# Felis catus COPS4 (COP9 signalosome complex subunit 4)

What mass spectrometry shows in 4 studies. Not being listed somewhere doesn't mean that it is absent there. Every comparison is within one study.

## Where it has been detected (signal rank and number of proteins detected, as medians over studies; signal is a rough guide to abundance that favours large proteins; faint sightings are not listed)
- renal medulla [#500 of 2400 (1 study)]
- brain [#440 of 1300 (1 study)]
- renal cortex [#700 of 2600 (1 study)]
- skeletal muscle [#670 of 2100 (1 study)]
- oocytes [#1300 of 3200 (1 study)]